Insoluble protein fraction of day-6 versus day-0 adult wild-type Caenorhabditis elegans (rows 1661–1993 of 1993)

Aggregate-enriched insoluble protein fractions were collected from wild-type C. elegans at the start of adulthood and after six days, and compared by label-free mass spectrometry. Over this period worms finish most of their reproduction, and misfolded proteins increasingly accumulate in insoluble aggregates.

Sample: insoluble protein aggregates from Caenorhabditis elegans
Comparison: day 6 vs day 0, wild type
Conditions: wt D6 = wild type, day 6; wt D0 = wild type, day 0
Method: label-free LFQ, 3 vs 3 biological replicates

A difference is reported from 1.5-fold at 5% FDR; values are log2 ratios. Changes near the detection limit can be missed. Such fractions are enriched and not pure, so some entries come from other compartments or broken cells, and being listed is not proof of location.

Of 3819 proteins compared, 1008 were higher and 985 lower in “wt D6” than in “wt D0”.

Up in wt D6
rnp-2 (RRM domain-containing protein) [Q21322]: +0.8; CELE_R10E4.1 (BTB domain-containing protein) [Q21899]: +0.8; hmr-1 (Cadherin-related hmr-1) [Q967F4]: +0.8; CELE_T08B1.1 (Major facilitator superfamily (MFS) profile domain-containing protein) [A0A0K3AVV4]: +0.8; cyn-13 (Peptidyl-prolyl cis-trans isomerase E) [Q9U2S6]: +0.8; lec-10 (Galectin) [G5EBV4]: +0.8; kynu-1 (Kynureninase) [Q18026]: +0.8; catp-8 (Probable manganese-transporting ATPase catp-8) [P90747]: +0.8; C50D2.7 (Probable ADP-dependent glucokinase) [Q86S40]: +0.8; tbg-1 (Tubulin gamma chain) [P34475]: +0.8; CELE_K07A12.1 (Nulp1-pending protein) [P90919]: +0.8; gsp-2 (Serine/threonine-protein phosphatase PP1-beta) [P48727]: +0.8; acl-14 (Phospholipid/glycerol acyltransferase domain-containing protein) [O01882]: +0.8; unc-33 (Protein unc-33) [Q01630]: +0.8; usp-39 (Ubiquitin carboxyl-terminal hydrolase 39) [O44787]: +0.8; nrde-2 (Nuclear exosome regulator NRDE2) [G5EG51]: +0.8; ZK632.4 (Probable mannose-6-phosphate isomerase) [P34650]: +0.8; prp-6 (Pre-mRNA-processing factor 6) [Q9GRZ2]: +0.8; sec-12 (WD_REPEATS_REGION domain-containing protein) [Q21115]: +0.8; vacl-14 (Protein VAC14 homolog) [Q21225]: +0.8.
dod-18 (Nucleotide PPase) [Q18851]: +0.8; swsn-7 (SWI/SNF chromatin remodeling complex subunit swsn-7) [Q09441]: +0.8; aak-2 (5'-AMP-activated protein kinase catalytic subunit alpha-2) [Q95ZQ4]: +0.7; arrd-25 (Arrestin C-terminal-like domain-containing protein) [Q17624]: +0.7; CELE_Y53F4B.18 (Amidase domain-containing protein) [Q9NAB7]: +0.7; dur-1 (Dauer Up-Regulated) [Q7JLY2]: +0.7; gsp-1 (Serine/threonine-protein phosphatase PP1-alpha) [Q27497]: +0.7; hbs-1 (Tr-type G domain-containing protein) [Q564V6]: +0.7; cnep-1 (CTD nuclear envelope phosphatase 1 homolog) [Q20432]: +0.7; C31E10.6 (CCDC93 N-terminal domain-containing protein) [Q93314]: +0.7; lec-2 (32 kDa GBP) [Q20684]: +0.7; let-268 (Multifunctional procollagen lysine hydroxylase and glycosyltransferase) [Q20679]: +0.7; mrp-1 (ABC-type glutathione-S-conjugate transporter) [Q95QE2]: +0.7; ogt-1 (UDP-N-acetylglucosamine--peptide N-acetylglucosaminyltransferase) [O18158]: +0.7; nex-1 (Annexin) [G5EEA8]: +0.7; rplp-2.2 (Large ribosomal subunit protein P2) [Q9U1X9]: +0.7; unc-18 (Acetylcholine regulator unc-18) [P34815]: +0.7; sth-1 (Novel protein) [G5ECQ4]: +0.7; snrp-40.1 (U5 small nuclear ribonucleoprotein 40 kDa protein) [Q19211]: +0.7; prp-31 (U4/U6 small nuclear ribonucleoprotein Prp31) [Q9N592]: +0.7.
C14F11.4 (AIP3 domain-containing protein) [B3WFT8]: +0.7; ipla-6 (PNPLA domain-containing protein) [Q8MXR3]: +0.7; unc-116 (Kinesin heavy chain) [P34540]: +0.7; smc-3 (Structural maintenance of chromosomes protein 3) [B2FDA8]: +0.7; gcp-2.1 (Glutamate carboxypeptidase 2 homolog) [P91406]: +0.7; mec-7 (Tubulin beta-1 chain) [P12456]: +0.7; ndub-7 (NADH dehydrogenase [ubiquinone] 1 beta subcomplex subunit 7) [P90789]: +0.7; cnt-1 (Arf-GAP with ANK repeat and PH domain-containing protein cnt-1) [Q9XXH8]: +0.7; chil-10 (GH18 domain-containing protein) [Q18607]: +0.7; F37A4.1 (Uncharacterized protein F37A4.1) [P41879]: +0.7; dpm-1 (Dolichol-phosphate mannosyltransferase subunit 1) [Q9TYJ7]: +0.7; mig-6 (Papilin) [O76840]: +0.7; CELE_Y57G11C.43 (Protein KTI12 homolog) [Q7YTI4]: +0.7; ula-1 (NEDD8-activating enzyme E1 regulatory subunit) [Q18217]: +0.7; dib-1 (Thioredoxin-like protein) [L8E6I4]: +0.7; ncs-2 (Neuronal calcium sensor 2) [P36609]: +0.7; rsp-5 (Probable splicing factor, arginine/serine-rich 5) [Q10021]: +0.7; src-1 (Tyrosine protein-kinase src-1) [G5EE56]: +0.7; faah-2 (fatty acid amide hydrolase) [Q17447]: +0.7; usp-48 (Ubiquitin carboxyl-terminal hydrolase usp-48) [G5ECC7]: +0.7.
itx-1 (InTestinal NeureXin-like) [A0A078BPJ4]: +0.7; CELE_F46G10.1 (BTB domain-containing protein) [Q20476]: +0.7; B0303.11 (Solute carrier family 12 protein B0303.11) [P34261]: +0.7; emb-5 (Suppressor of Ty 6 homolog) [P34703]: +0.7; panl-3 (PAN2-PAN3 deadenylation complex subunit PAN3) [P34653]: +0.7; clpf-1 (Protein clpf-1) [P52874]: +0.7; srrt-1 (Serrate RNA effector molecule homolog) [Q966L5]: +0.7; sup-36 (SUPpressor) [Q94207]: +0.7; CELE_R12E2.13 (MIR domain-containing protein) [O61793]: +0.7; ubc-18 (Ubiquitin-conjugating enzyme E2 ubc-18) [Q21633]: +0.7; selt-1.1 (Thioredoxin reductase-like selenoprotein T homolog selt-1.1) [Q9U3N5]: +0.7; prp-4 (Pre-mRNA processing factor 4 (PRP4)-like domain-containing protein) [Q93339]: +0.7; mnp-1 (Matrix non-peptidase homolog 1) [P46557]: +0.7; lep-2 (E3 ubiquitin-protein ligase makorin) [Q9N373]: +0.7; teg-4 (Splicing factor 3B subunit 3) [O44985]: +0.7; vms-1 (tRNA endonuclease vms-1) [P34511]: +0.7; ubq-2/ubq-1 (Ubiquitin-ribosomal protein eL40 fusion protein) [P49632]: +0.7; CELE_H04M03.3 (DeHydrogenases, Short chain) [Q9TYR0]: +0.7; sin-3 (Paired amphipathic helix protein sin-3) [A5JYW9]: +0.7; vha-4 (V-type proton ATPase 21 kDa proteolipid subunit c'') [G5EDB8]: +0.7.
CELE_T13H5.8 (Lipid scramblase CLPTM1L) [Q95QB1]: +0.7; evl-14 (Cnd1 domain-containing protein) [G5EC05]: +0.7; gck-1 (Germinal center kinase 1) [H2L099]: +0.7; prp-8 (Pre-mRNA-splicing factor 8 homolog) [P34369]: +0.7; stdh-1 (Putative steroid dehydrogenase 1) [Q17703]: +0.7; CELE_M57.2 (Geranylgeranyl transferase type-2 subunit alpha) [Q9TYY0]: +0.7; CELE_T01H3.2 (Peroxin/Ferlin domain-containing protein) [Q22088]: +0.7; thoc-2 (THO complex subunit 2) [Q18033]: +0.7; mys-1 (Histone acetyltransferase Tip60 homolog) [Q9TYU5]: +0.7; vps-52 (Vacuolar protein sorting-associated protein 52 homolog) [G5EFV8]: +0.7; dhfr-1 (Putative dihydrofolate reductase) [Q93341]: +0.7; arx-6 (Probable actin-related protein 2/3 complex subunit 4) [P58798]: +0.7; xpo-1 (Importin N-terminal domain-containing protein) [Q23089]: +0.7; CELE_Y24F12A.1 (Deoxyribonuclease TATDN2) [N1NTK1]: +0.7; ssl-1 (Helicase ssl-1) [Q9NEL2]: +0.7; prpf-4 (Serine/threonine-protein kinase PRP4 homolog) [Q19727]: +0.7; CELE_Y108G3AL.2 (Pre-mRNA-splicing factor 38) [Q95Y35]: +0.7; rbc-2 (WD_REPEATS_REGION domain-containing protein) [Q9BL05]: +0.7; cdk-11.1 (Cyclin-dependent kinase 11.1) [Q09437]: +0.7; tag-250 (Putative protein tag-250) [P34344]: +0.7.
sec-3 (Exocyst complex component 1) [Q20678]: +0.7; ubh-2 (Ubiquitin carboxyl-terminal hydrolase) [Q8MNY0]: +0.7; npp-3 (Nuclear Pore complex Protein) [Q21436]: +0.7; ncbp-1 (Nuclear cap-binding protein subunit 1) [O01763]: +0.7; emb-27 (Cell division cycle protein 16 homolog) [G5EG38]: +0.7; CELE_F40F8.11 (NADAR domain-containing protein) [Q0G828]: +0.7; vit-2 (Vitellogenin-2) [P05690]: +0.7; ZK550.6 (Probable phytanoyl-CoA dioxygenase) [O62515]: +0.7; aagr-2 (P-type domain-containing protein) [Q21750]: +0.7; apc-17 (Anaphase-promoting complex subunit 1) [Q17883]: +0.7; plc-4 (Phosphoinositide phospholipase C) [Q21754]: +0.7; pcn-1 (Proliferating cell nuclear antigen) [O02115]: +0.7; efr-3 (Protein EFR3 homolog) [Q09263]: +0.7; strl-1 (Steroidogenic acute regulatory-like protein 1) [O17883]: +0.7; vab-10 (Nesprin-1) [G5EFM4]: +0.7; npp-25 (Transmembrane protein 33 homolog) [Q9XWV0]: +0.7; H2KZL1 (Galectin): +0.7; F13E9.13 (Uncharacterized protein F13E9.13, mitochondrial) [Q1NZ26]: +0.7; psr-1 (Bifunctional arginine demethylase and lysyl-hydroxylase psr-1) [Q9GYI4]: +0.7; sec-15 (Exocyst complex component 6) [Q18286]: +0.7.
pbs-4 (Proteasome subunit beta type-2) [P91477]: +0.7; algn-9 (Alpha-1,2-mannosyltransferase algn-9) [P54002]: +0.7; morc-1 (ATPase morc-1) [Q23243]: +0.7; pat-3 (Integrin beta pat-3) [Q27874]: +0.7; farl-11 (DUF3402 domain-containing protein) [Q19300]: +0.7; chc-1 (Probable clathrin heavy chain 1) [P34574]: +0.7; apm-3 (MHD domain-containing protein) [Q20736]: +0.7; C44C10.9 (CX domain-containing protein) [A4UVK2]: +0.7; pole-1 (DNA polymerase) [O62218]: +0.7; ftt-2 (14-3-3-like protein 2) [Q20655]: +0.7; CELE_Y92H12A.2 (HECT-type E3 ubiquitin transferase) [Q9BKW4]: +0.7; epi-1 (Laminin-like protein epi-1) [Q21313]: +0.7; cpf-1 (Cleavage stimulation factor 50 kDa subunit) [Q19864]: +0.7; C27F2.10 (PCI domain-containing protein 2 homolog) [Q95QU0]: +0.6; plp-1 (Transcriptional activator plp-1) [Q94230]: +0.6; mtm-5 (Myotubularin-related protein 5) [Q9TXP3]: +0.6; CELE_F13G3.7 (SLC (SoLute Carrier) homolog) [Q5FC59]: +0.6; cdc-14 (Tyrosine-protein phosphatase cdc-14) [P81299]: +0.6; CELE_R07E4.5 (VWFA domain-containing protein) [Q21816]: +0.6; atg-18 (Autophagy-related protein 18) [O16466]: +0.6.
pmp-3 (ATP-binding cassette sub-family D member 4) [Q18843]: +0.6; txdc-12.2 (Thioredoxin domain-containing protein) [Q9N5S7]: +0.6; daf-15 (Raptor N-terminal CASPase-like domain-containing protein) [G5EF88]: +0.6; CELE_F54E12.2 (Transcription termination factor 2) [G5EEW5]: +0.6; npp-5 (Nuclear pore complex protein 5) [Q19131]: +0.6; nxf-1 (Nuclear RNA export factor 1) [Q9XVS7]: +0.6; him-10 (Kinetochore protein Nuf2 homolog) [Q21952]: +0.6; mog-5 (Probable pre-mRNA-splicing factor ATP-dependent RNA helicase mog-5) [Q09530]: +0.6; dars-1 (Aspartate--tRNA ligase, cytoplasmic) [Q03577]: +0.6; figo-1 (SAC domain-containing protein) [P90770]: +0.6; CELE_T19A6.1 (PQ-loop repeat-containing protein 1) [G5EDW0]: +0.6; sbp-1 (Sterol regulatory element binding protein sbp-1) [Q9XX00]: +0.6; rtcb-1 (RNA-splicing ligase RtcB homolog) [P90838]: +0.6; aipr-1 (AIP/AIPL N-terminal FKBP-type PPIase domain-containing protein) [Q18888]: +0.6; tpp-2 (Tripeptidyl-peptidase 2) [Q09541]: +0.6; cbp-1 (Protein cbp-1) [P34545]: +0.6; smu-1 (Smu-1 suppressor of mec-8 and unc-52 protein) [G5EEG7]: +0.6; crn-1 (Flap endonuclease 1) [Q9N3T2]: +0.6; mlcd-1 (Malonyl-CoA decarboxylase, mitochondrial) [Q20048]: +0.6; CELE_Y17G7B.17 (Myeloid leukemia factor) [Q9XXH7]: +0.6.
ctsa-1.1 (Serine carboxypeptidase ctsa-1.1) [P52717]: +0.6; C29H12.2 (Sugar phosphate transporter domain-containing protein) [Q18315]: +0.6; ife-2 (Eukaryotic translation initiation factor 4E-2) [Q21693]: +0.6; erl-1 (Erlin) [A3QMC6]: +0.6; F44B9.8 (Probable replication factor C subunit 5) [P34429]: +0.6; usp-5 (Ubiquitin carboxyl-terminal hydrolase) [P91502]: +0.6; CELE_F22G12.4 (ANK_REP_REGION domain-containing protein) [O45398]: +0.6; lst-4 (Sorting nexin lst-4) [Q8I4E2]: +0.6; ndab-2 (Acyl carrier protein) [Q20122]: +0.6; rab-11.1 (Ras-related protein rab-11.1) [O01803]: +0.6; Q6BET1 (Hexokinase): +0.6; aipl-1 (Anaphase-promoting complex subunit 4-like WD40 domain-containing protein) [O17939]: +0.6; smo-1 (Small ubiquitin-related modifier) [P55853]: +0.6; xpf-1 (DNA repair endonuclease XPF) [G5EBZ1]: +0.6; xpo-7 (Exportin-7) [Q18476]: +0.6; tbb-1 (Tubulin beta chain) [O17921]: +0.6; CELE_ZK973.11 (Thioredoxin domain-containing protein) [Q9N4L6]: +0.6; nsf-1 (Vesicle-fusing ATPase) [Q94392]: +0.6; ppk-3 (1-phosphatidylinositol-3-phosphate 5-kinase) [G5ED98]: +0.6; CELE_R186.3 (ADP-ribosylation factor-related protein 1) [Q22013]: +0.6.
air-1 (Aurora kinase) [G5EDL3]: +0.6; pigv-1 (GPI mannosyltransferase pigv-1) [O02164]: +0.6; C27A7.5 (asparaginase) [A5Z2U6]: +0.6; hat-1 (Histone acetyltransferase type B catalytic subunit) [Q21484]: +0.6; rbg-2 (Rab3 GTPase-activating protein regulatory subunit) [Q22670]: +0.6; prp-38 (Pre-mRNA-splicing factor 38) [Q18942]: +0.6; mrck-1 (Serine/threonine-protein kinase mrck-1) [O01583]: +0.6; epg-3 (Ectopic P granules protein 3) [Q9XWU8]: +0.6; epg-7 (Autophagy-related protein 11 C-terminal domain-containing protein) [Q22342]: +0.6; pes-7 (Calponin-homology (CH) domain-containing protein) [O17772]: +0.6; CELE_H05C05.1 (RRM domain-containing protein) [Q9TXU2]: +0.6; pch-2 (Putative pachytene checkpoint protein 2) [Q09535]: +0.6; B0464.6 (Uncharacterized protein B0464.6) [Q03564]: +0.6; obr-3 (PH domain-containing protein) [G5EC19]: +0.6; rsd-6 (Tudor domain-containing protein) [Q19491]: +0.6; rpa-2 (Replication protein A C-terminal domain-containing protein) [Q95Y97]: +0.6; vha-10 (Probable V-type proton ATPase subunit G) [P91303]: +0.6; ppw-1 (Piwi-like protein) [Q86NJ8]: +0.6.

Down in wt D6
unc-87 (Protein unc-87) [P37806]: -0.7; cct-4 (T-complex protein 1 subunit delta) [P47208]: -0.7; iff-2 (Eukaryotic translation initiation factor 5A-2) [Q20751]: -0.7; mrps-5 (Small ribosomal subunit protein uS5m) [Q93425]: -0.7; glh-3 (ATP-dependent RNA helicase glh-3) [O01836]: -0.7; ccf-1 (CCR4-NOT transcription complex subunit 7) [Q17345]: -0.7; cdd-2 (Cytidine deaminase) [Q20628]: -0.7; acdh-13 (Acyl-CoA dehydrogenase family member 9, mitochondrial) [H2KYN3]: -0.7; CELE_F45F2.10 (ANK_REP_REGION domain-containing protein) [Q22974]: -0.7; myo-1 (Myosin-1) [P02567]: -0.7; mtrr-1 (Methionine synthase reductase) [Q17574]: -0.7; prdx-2 (Peroxiredoxin prdx-2) [A0A0K3AUJ9]: -0.7; eif-3.I (Eukaryotic translation initiation factor 3 subunit I) [Q965S8]: -0.7; gfat-1 (glutamine--fructose-6-phosphate transaminase (isomerizing)) [Q95QM8]: -0.7; CELE_Y73C8B.3 (AB hydrolase-1 domain-containing protein) [Q9N4E2]: -0.7; rps-5 (Small ribosomal subunit protein uS7) [P49041]: -0.7; coq-3 (Ubiquinone biosynthesis O-methyltransferase, mitochondrial) [O18235]: -0.7; CELE_Y55F3AM.13 (FH2 domain-containing protein) [Q9N362]: -0.7; K11H3.3 (Putative tricarboxylate transport protein, mitochondrial) [P34519]: -0.7; rpl-24 (Large ribosomal subunit protein eL24) [O01868]: -0.7; agxt-1 (Serine--pyruvate aminotransferase) [Q94055]: -0.7; cor-1 (Coronin-like protein cor-1) [Q21624]: -0.7; elpc-2 (Elongator complex protein 2) [Q9NEW7]: -0.7; CELE_K03B4.1 (Seryl-tRNA synthetase) [Q21174]: -0.7; eea-1 (FYVE-type domain-containing protein) [Q5FC45]: -0.7; rps-28 (Small ribosomal subunit protein eS28) [Q95Y04]: -0.7; CELE_T07C4.3 (ANK_REP_REGION domain-containing protein) [Q9U376]: -0.7; npp-19 (Nucleoporin NUP35) [Q09601]: -0.7; rpl-31 (Large ribosomal subunit protein eL31) [Q9U332]: -0.7.
snu-13 (Small nuclear ribonucleoprotein associated homolog 13) [Q21568]: -0.7; gta-1 (Probable 4-aminobutyrate aminotransferase, mitochondrial) [Q21217]: -0.7; mrpl-9 (Large ribosomal subunit protein bL9m) [Q95X39]: -0.7; cct-3 (T-complex protein 1 subunit gamma) [Q9N4J8]: -0.7; mpk-1 (Mitogen-activated protein kinase mpk-1) [P39745]: -0.7; spcs-2 (Signal peptidase complex subunit 2) [Q9XWW1]: -0.7; tufm-1 (Elongation factor Tu, mitochondrial) [G5ECM6]: -0.7; rnp-8 (RRM domain-containing protein) [O61711]: -0.7; egg-5/egg-4 (Inactive protein-tyrosine phosphatase egg-5) [O61789]: -0.7; CELE_Y87G2A.13 (Lysosomal cobalamin transporter) [Q9U1P9]: -0.7; cpn-4 (Calponin-homology (CH) domain-containing protein) [O44727]: -0.7; CELE_T28D6.6 (Developmentally-regulated GTP-binding protein 1) [G5EGL2]: -0.7; gei-15 (GEX Interacting protein) [G4SI07]: -0.7; lap-1 (Leucine aminopeptidase 1) [P34629]: -0.7; apy-1 (Apyrase apy-1) [Q19202]: -0.7; mrpl-44 (Large ribosomal subunit protein mL44) [P34384]: -0.7; kars-1 (Lysine--tRNA ligase) [Q22099]: -0.7; acds-10 (Acyl-CoA dehydrogenase family member 11) [O01590]: -0.7; sqrd-1 (Sulfide:quinone oxidoreductase, mitochondrial) [C6KRP5]: -0.7; CELE_F28C6.8 (Phosphatidylglycerophosphatase and protein-tyrosine phosphatase 1) [I2HA91]: -0.7; hpo-12 (Mitochondrial thiamine pyrophosphate carrier) [A3QMB9]: -0.7; cysl-1 (Cysteine synthase 1) [Q93244]: -0.7; CELE_T14B4.1 (tRNA/rRNA methyltransferase SpoU type domain-containing protein) [Q22484]: -0.7; cyn-3 (Peptidyl-prolyl cis-trans isomerase 3) [P52011]: -0.7; pdi-1 (Protein disulfide-isomerase 1) [Q17967]: -0.7; CELE_Y47G6A.21 (DeHydrogenases, Short chain) [Q9BL81]: -0.7; mif-2 (MIF-like protein mif-2) [Q18785]: -0.7; abcf-2 (ABC transporter domain-containing protein) [G5EFG4]: -0.7; gst-6 (Probable glutathione S-transferase 6) [P91252]: -0.7.
CELE_F57C2.5 (Strictosidine synthase conserved region domain-containing protein) [O62265]: -0.7; T20B12.3 (Uncharacterized protein T20B12.3) [P41843]: -0.6; cpt-2 (Calponin-homology (CH) domain-containing protein) [G5ECS9]: -0.6; grd-5 (Ground-like domain-containing protein) [O16462]: -0.6; CELE_Y32H12A.7 (ABC1 atypical kinase-like domain-containing protein) [Q9N534]: -0.6; sca-1 (Calcium-transporting ATPase) [G5EEK8]: -0.6; rad-8 (Reticulon-4-interacting protein 1, mitochondrial) [Q4W4Z2]: -0.6; dnj-11 (DnaJ homolog subfamily C member 2) [Q94216]: -0.6; penr-1 (HMG box domain-containing protein) [O16487]: -0.6; nath-10 (RNA cytidine acetyltransferase) [O01757]: -0.6; gsp-4/gsp-3 (Serine/threonine-protein phosphatase PP1-delta) [P91420]: -0.6; CELE_K09G1.1 (MARVEL domain-containing protein) [Q9XVL1]: -0.6; laf-1 (ATP-dependent RNA helicase laf-1) [D0PV95]: -0.6; cars-1 (Cysteine--tRNA ligase, cytoplasmic) [A0A061ACL3]: -0.6; eif-2A (Eukaryotic translation initiation factor 2A) [Q19052]: -0.6; CELE_F46H5.7 (AMPK1_CBM domain-containing protein) [H2L049]: -0.6; ubc-7 (Probable ubiquitin-conjugating enzyme E2 7) [P34477]: -0.6; best-14 (Bestrophin homolog 14) [Q19978]: -0.6; haf-3 (ABC transmembrane type-1 domain-containing protein) [O17895]: -0.6; C05C12.5 (Phosphoprotein) [Q17648]: -0.6; map-1 (Methionine aminopeptidase 1) [Q965Y1]: -0.6; skat-1 (Probable amino acid transporter skat-1) [P34479]: -0.6; CELE_D1022.4 (Dienelactone hydrolase domain-containing protein) [Q18926]: -0.6; grwd-1 (Glutamate-rich WD repeat-containing protein 1) [Q9N393]: -0.6; C55A6.3 (DeHydrogenases, Short chain) [P90778]: -0.6; isp-1 (Cytochrome b-c1 complex subunit Rieske, mitochondrial) [O44512]: -0.6; ZK1307.1 (Uncharacterized protein ZK1307.1) [Q09359]: -0.6; mrpl-23 (Large ribosomal subunit protein uL23m) [Q9GYS9]: -0.6; rpl-9 (Large ribosomal subunit protein uL6) [Q95Y90]: -0.6.
pir-1 (RNA/RNP complex-1-interacting phosphatase homolog) [Q22707]: -0.6; rpl-35A (Large ribosomal subunit protein eL33) [P49180]: -0.6; pdi-3 (Protein disulfide-isomerase) [G5ED07]: -0.6; mdh-1 (Malate dehydrogenase, cytoplasmic) [Q9UAV5]: -0.6; ucr-1 (Cytochrome b-c1 complex subunit 1, mitochondrial) [P98080]: -0.6; adh-1 (Alcohol dehydrogenase 1) [Q17334]: -0.6; tspo-1 (TspO/MBR family protein) [B3WFW9]: -0.6; CELE_F49D11.10 (WD_REPEATS_REGION domain-containing protein) [A7DT40]: -0.6; ech-8 (Enoyl-CoA Hydratase) [O17761]: -0.6; lpd-7 (Pescadillo homolog) [Q95Y89]: -0.6; herd-1 (Helicase sen1) [Q9NEM5]: -0.6; CELE_Y111B2A.12 (WD_REPEATS_REGION domain-containing protein) [E0R7L2]: -0.6; ugt-23 (UDP-glucuronosyltransferase) [Q0G821]: -0.6; rpl-8 (Large ribosomal subunit protein uL2) [Q9XVF7]: -0.6; CELE_T05H10.1 (Ubiquitin carboxyl-terminal hydrolase) [Q22240]: -0.6; mex-1 (C3H1-type domain-containing protein) [G5ECB9]: -0.6; C01B10.11 (DUF7596 domain-containing protein) [Q3Y3Z9]: -0.6; coq-6 (Ubiquinone biosynthesis monooxygenase COQ6, mitochondrial) [O01884]: -0.6; CELE_F56B3.4 (RNA polymerase II-associated protein 1 N-terminal domain-containing protein) [H2L086]: -0.6; metr-1 (Probable methionine synthase) [Q09582]: -0.6; CELE_W04G3.5 (Ribose-phosphate pyrophosphokinase N-terminal domain-containing protein) [Q23166]: -0.6; oatr-1 (Probable ornithine aminotransferase, mitochondrial) [Q18040]: -0.6; cif-1 (COP9/Signalosome and eIF3 complex-shared subunit 1) [Q94261]: -0.6; C05D9.3 (Uncharacterized integrin beta-like protein C05D9.3) [Q9GYK2]: -0.6; asps-1 (TUG ubiquitin-like domain-containing protein) [Q17425]: -0.6; pnpt-1 (polyribonucleotide nucleotidyltransferase) [Q965N3]: -0.6; sptl-1 (Serine palmitoyltransferase 1) [P91079]: -0.6; CELE_F39H2.3 (Aminomethyltransferase folate-binding domain-containing protein) [G5EE11]: -0.6; mrps-18C (Large ribosomal subunit protein uL3m) [P49404]: -0.6.
alh-4 (Aldehyde dehydrogenase) [Q8MXJ7]: -0.6; bpnt-1 (3'(2'),5'-bisphosphate nucleotidase 1) [Q23493]: -0.6; cox-6c (Mitochondrial cytochrome c oxidase subunit VIc/VIIs domain-containing protein) [O76367]: -0.6; oma-1 (CCCH-type zinc finger protein oma-1) [G5EC86]: -0.6; ppgn-1 (AAA+ ATPase domain-containing protein) [G5EDB6]: -0.6; mrpl-15 (Large ribosomal subunit protein uL15m) [Q9BPN6]: -0.6; efk-1 (Eukaryotic elongation factor 2 kinase) [O01991]: -0.6; herc-1 (HECT domain-containing protein) [Q9BL11]: -0.6; egl-45 (Eukaryotic translation initiation factor 3 subunit A) [P34339]: -0.6; trap-3 (Translocon-associated protein subunit gamma) [Q95XS1]: -0.6; skih-2 (Helicase SKI2W) [Q19103]: -0.6; let-721 (Electron transfer flavoprotein-ubiquinone oxidoreductase, mitochondrial) [Q11190]: -0.6; cox-5A (Cytochrome c oxidase subunit 5A, mitochondrial) [P55954]: -0.6; CELE_K03B8.6 (Uncharacterized protein) [Q21182]: -0.6; pcbd-1 (Putative pterin-4-alpha-carbinolamine dehydratase) [Q9TZH6]: -0.6; CELE_ZK180.6 (Prion-like-(Q/N-rich)-domain-bearing protein) [Q23447]: -0.6; unc-132 (NadR/Ttd14 AAA domain-containing protein) [H2L0N0]: -0.6; cyp-29a2 (Cytochrome P450) [G5EC97]: -0.6; yop-1 (Receptor expression-enhancing protein) [Q9N4G8]: -0.6.